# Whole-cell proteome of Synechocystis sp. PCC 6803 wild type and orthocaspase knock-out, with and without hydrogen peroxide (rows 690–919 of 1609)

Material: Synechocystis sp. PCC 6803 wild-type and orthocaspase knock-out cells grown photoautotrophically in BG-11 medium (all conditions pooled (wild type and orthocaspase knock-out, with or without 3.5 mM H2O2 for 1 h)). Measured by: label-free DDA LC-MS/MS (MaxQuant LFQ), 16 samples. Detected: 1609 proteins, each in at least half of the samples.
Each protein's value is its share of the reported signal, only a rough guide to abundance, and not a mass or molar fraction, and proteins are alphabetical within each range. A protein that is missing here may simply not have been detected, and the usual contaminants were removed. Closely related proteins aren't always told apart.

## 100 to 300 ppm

| Gene name | Protein name |
| --- | --- |
| BAA10188 | NTP_transferase domain-containing protein |
| BAA10721 | Sll0781 protein |
| BAA16656 | Slr1127 protein |
| BAA17052 | Haemagg_act domain-containing protein |
| BAA17226 | DUF1995 domain-containing protein |
| BAA17307 | Slr1150 protein |
| BAA17544 | Slr1438 protein |
| BAA17852 | Slr1258 protein |
| BAA18000 | ABC_transp_aux domain-containing protein |
| BAA18149 | Sll1258 protein |
| BAA18397 | Slr0938 protein |
| BAA18547 | V4R domain-containing protein |
| BAA18610 | DUF1400 domain-containing protein |
| bioU | (S)-8-amino-7-oxononanoate synthase BioU |
| btpA | Photosystem I biogenesis protein BtpA |
| chlD | Magnesium-chelatase subunit ChlD |
| chlH | DUF3479 domain-containing protein |
| clpP3 | Probable ATP-dependent Clp protease proteolytic subunit 3 |
| cpcS2 | Chromophore lyase CpcS/CpeS 2 |
| crtE | Geranylgeranyl pyrophosphate synthase |
| dacB | D-alanyl-D-alanine carboxypeptidase |
| frpC | Iron-regulated protein |
| glk | Glucokinase |
| gpx1 | Hydroperoxy fatty acid reductase gpx1 |
| menB | 1,4-dihydroxy-2-naphthoyl-CoA synthase |
| ndhD3 | Proton_antipo_M domain-containing protein |
| pfkA1 | ATP-dependent 6-phosphofructokinase 1 |
| pyrR | Bifunctional protein PyrR |
| rfbM | NTP_transferase domain-containing protein |
| sdhB | Succinate dehydrogenase iron-sulfur subunit |
| secE | Protein translocase subunit SecE |
| sll1304 | Probable ketose 3-epimerase |
| sucC | ATP-grasp domain-containing protein |

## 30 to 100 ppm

| Gene name | Name |
| --- | --- |
| adhA | Aldehyde reductase AdhA |
| anmK | Anhydro-N-acetylmuramic acid kinase |
| BAA10026 | Sll0301 protein |
| BAA10104 | Slr0384 protein |
| BAA10140 | Sll0752 protein |
| BAA10178 | GSP_synth domain-containing protein |
| BAA10242 | Sll0414 protein |
| BAA10264 | AB hydrolase-1 domain-containing protein |
| BAA10272 | Sll0069 protein |
| BAA10317 | Histidine kinase domain-containing protein |
| BAA10343 | Slr0719 protein |
| BAA10356 | Slr0637 protein |
| BAA10435 | Ssr0332 protein |
| BAA10507 | Peptidase_S9 domain-containing protein |
| BAA10526 | Slr0841 protein |
| BAA10645 | Sll0096 protein |
| BAA10685 | Slr0315 protein |
| BAA10718 | Sll0783 protein |
| BAA10749 | Slr0708 protein |
| BAA10798 | Amino_oxidase domain-containing protein |
| BAA10823 | Peptidase_S8 domain-containing protein |
| BAA10841 | DUF3598 domain-containing protein |
| BAA10846 | Sll0493 protein |
| BAA10853 | DUF815 domain-containing protein |
| BAA10880 | Sll0524 protein |
| BAA16716 | OstA-like_N domain-containing protein |
| BAA16761 | Slr1102 protein |
| BAA16763 | Slr1104 protein |
| BAA16879 | Slr0971 protein |
| BAA16910 | ATP-grasp domain-containing protein |
| BAA16979 | HcyBio domain-containing protein |
| BAA17026 | Response regulatory domain-containing protein |
| BAA17133 | Sll1837 protein |
| BAA17201 | Response regulatory domain-containing protein |
| BAA17215 | Slr1397 protein |
| BAA17243 | Sll1571 protein |
| BAA17246 | PAP_fibrillin domain-containing protein |
| BAA17247 | ABC transporter |
| BAA17373 | Mo-nitro_C domain-containing protein |
| BAA17386 | Rieske domain-containing protein |
| BAA17388 | Slr1207 protein |
| BAA17390 | Aldolase_II domain-containing protein |
| BAA17465 | Slr1541 protein |
| BAA17543 | Slr1437 protein |
| BAA17581 | Sll1273 protein |
| BAA17591 | Sll1265 protein |
| BAA17635 | Sll1308 protein |
| BAA17651 | Anti-sigma factor antagonist |
| BAA17699 | CP12 domain-containing protein |
| BAA17726 | Sll2002 protein |
| BAA17740 | SBP_bac_5 domain-containing protein |
| BAA17767 | TPR_REGION domain-containing protein |
| BAA17795 | Sll0854 protein |
| BAA17845 | Sll1150 protein |
| BAA17894 | Slr2004 protein |
| BAA17911 | Slr1721 protein |
| BAA17915 | Slr1724 protein |
| BAA17995 | Cupin_2 domain-containing protein |
| BAA18060 | D-isomer specific 2-hydroxyacid dehydrogenase family |
| BAA18072 | Sll1239 protein |
| BAA18098 | Potential NAD-reducing hydrogenase subunit |
| BAA18160 | S4 RNA-binding domain-containing protein |
| BAA18178 | GUN4 domain-containing protein |
| BAA18193 | Sll1892 protein |
| BAA18195 | Sll1891 protein |
| BAA18260 | Catabolite gene activator protein |
| BAA18271 | Slr1270 protein |
| BAA18382 | Hybrid sensory kinase |
| BAA18392 | NarL subfamily |
| BAA18435 | Nudix hydrolase domain-containing protein |
| BAA18579 | Slr1926 protein |
| BAA18584 | Slr1931 protein |
| BAA18603 | Peptidase_M48 domain-containing protein |
| BAA18617 | FHA domain-containing protein |
| BAA18619 | Glutamate--cysteine ligase |
| BAA18697 | Mannose-1-phosphate guanyltransferase |
| BAA18712 | Slr1571 protein |
| BAA18719 | Slr1579 protein |
| BAA18725 | Biotin_lipoyl_2 domain-containing protein |
| BAA18800 | Sll0446 protein |
| BAA18801 | Sll0445 protein |
| BAA18803 | Sll0443 protein |
| BAA18812 | Slr0455 protein |
| BAA18845 | Sll0577 protein |
| BAD01850 | AB hydrolase-1 domain-containing protein |
| BAD01926 | Slr7024 protein |
| BAD01962 | Slr7060 protein |
| BAD01989 | CRISPR type III-associated protein domain-containing protein |
| BAD02057 | Helicase ATP-binding domain-containing protein |
| BAD02074 | Sll6017 protein |
| BAD02112 | Sll6055 protein |
| bcp | Thioredoxin domain-containing protein |
| bfrB | Bacterioferritin BfrB |
| braG | ABC transporter domain-containing protein |
| bvdR | Biliverdin reductase |
| ccmK3 | Carboxysome shell protein CcmK3 |
| ccsB | Cytochrome c biogenesis protein CcsB |
| cefD | Aminotran_5 domain-containing protein |
| cobA | Co_AT_N domain-containing protein |
| cobW | CobW protein |
| crtO | Amino_oxidase domain-containing protein |
| crtQ | Zeta-carotene desaturase |
| cydA | Cytochrome oxidase d subunit I |
| cynS | Cyanate hydratase |
| def | Peptide deformylase |
| deoC | Deoxyribose-phosphate aldolase |
| der | GTPase Der |
| fabH | Beta-ketoacyl-[acyl-carrier-protein] synthase III |
| folB | Probable dihydroneopterin aldolase |
| ftsH1 | ATP-dependent zinc metalloprotease FtsH 1 |
| gcvT | Aminomethyltransferase |
| gdh | Glucose dehydrogenase |
| glcD | FAD-binding PCMH-type domain-containing protein |
| glgA1 | Glycogen synthase 1 |
| gspF | T2SSF domain-containing protein |
| hemH | Ferrochelatase |
| hisG | ATP phosphoribosyltransferase |
| hisH | Imidazole glycerol phosphate synthase subunit HisH |
| hisS | Histidine--tRNA ligase |
| hisZ | ATP phosphoribosyltransferase regulatory subunit |
| hoxH | Hydrogenase large subunit |
| hoxU | Hydrogenase subunit |
| hpcE | 5-oxo-1,2,5-tricarboxilic-3-penten acid decarboxilase/isomer |
| icfA | Carbonic anhydrase |
| ispE | 4-diphosphocytidyl-2-C-methyl-D-erythritol kinase |
| livF | ABC transporter domain-containing protein |
| lpxA | Acyl-[acyl-carrier-protein]--UDP-N-acetylglucosamine O-acyltransferase |
| lpxD | UDP-3-O-acylglucosamine N-acyltransferase |
| lytB | SpoIID domain-containing protein |
| metG | Methionine--tRNA ligase |
| mgtE | Magnesium transporter MgtE |
| minC | Probable septum site-determining protein MinC |
| minE | Putative cell division topological specificity factor |
| mom72 | TPR_REGION domain-containing protein |
| mscL | Large-conductance mechanosensitive channel |
| msrA1 | Peptide methionine sulfoxide reductase MsrA 1 |
| murQ | N-acetylmuramic acid 6-phosphate etherase |
| nadA | Quinolinate synthase |
| nadE | Glutamine-dependent NAD(+) synthetase |
| ndhD1 | NAD(P)H-quinone oxidoreductase chain 4-1 |
| ndhF | NADH dehydrogenase subunit 5 |
| nusB | Transcription antitermination protein NusB |
| panC/cmk | Bifunctional pantoate ligase/cytidylate kinase |
| pcyA | Phycocyanobilin:ferredoxin oxidoreductase |
| pds | Phytoene dehydrogenase |
| pdxH | Pyridoxine/pyridoxamine 5'-phosphate oxidase |
| pilC | Pilin biogenesis protein |
| pntB | NAD(P) transhydrogenase subunit beta |
| prfB | Peptide chain release factor 2 |
| psbF | Cytochrome b559 subunit beta |
| purE | N5-carboxyaminoimidazole ribonucleotide mutase |
| purN | Phosphoribosylglycinamide formyltransferase |
| pyrB | Aspartate carbamoyltransferase catalytic subunit |
| pyrD | Dihydroorotate dehydrogenase (quinone) |
| queA | S-adenosylmethionine:tRNA ribosyltransferase-isomerase |
| rbfA | Ribosome-binding factor A |
| rimO | Ribosomal protein uS12 methylthiotransferase RimO |
| rplT | Large ribosomal subunit protein bL20 |
| rpmG | Large ribosomal subunit protein bL33 |
| rpsT | Small ribosomal subunit protein bS20 |
| rre1 | Response regulator Rre1 |
| rsmH | Ribosomal RNA small subunit methyltransferase H |
| rub | Rubredoxin |
| secF | Protein translocase subunit SecF |
| sll0036 | Uncharacterized protein sll0036 |
| sll0182 | Uncharacterized ABC transporter ATP-binding protein sll0182 |
| sll0415 | Uncharacterized ABC transporter ATP-binding protein sll0415 |
| sll0816 | Uncharacterized oxidoreductase sll0816 |
| sll1242 | Uncharacterized methyltransferase sll1242 |
| sll1290 | Uncharacterized ribonuclease sll1290 |
| sll1702 | Ycf51-like protein |
| sll1967 | Uncharacterized RNA methyltransferase sll1967 |
| slr0021 | Putative protease slr0021 |
| slr0074 | Iron-sulfur cluster assembly SufBD family protein slr0074 |
| slr0076 | Iron-sulfur cluster assembly SufBD family protein slr0076 |
| slr0229 | Uncharacterized oxidoreductase slr0229 |
| slr0678 | Putative biopolymer transport protein ExbD |
| slr0709 | RutC family protein slr0709 |
| slr0923 | Probable small ribosomal subunit protein cS23 |
| slr0942 | Aldo/keto reductase slr0942 |
| slr1234 | Uncharacterized HIT-like protein slr1234 |
| slr1780 | Ycf54-like protein |
| slr1796 | Thylakoid membrane protein slr1796 |
| slr1972 | Uncharacterized PIN and TRAM-domain containing protein slr1972 |
| speB1 | N(1)-aminopropylagmatine ureohydrolase |
| spkC | Serine/threonine-protein kinase C |
| srrA | SrrA |
| thiE | Thiamine-phosphate synthase |
| thrC | PALP domain-containing protein |
| trpD | Anthranilate phosphoribosyltransferase |
| trpG | Glutamine amidotransferase type-1 domain-containing protein |
| trpS | Tryptophan--tRNA ligase |
| txlA | Thiol:disulfide interchange protein TxlA homolog |
| upp | Uracil phosphoribosyltransferase |
| ureB | Urease subunit beta |
| ycf3 | Photosystem I assembly protein Ycf3 |
| ycf35 | Ycf35 |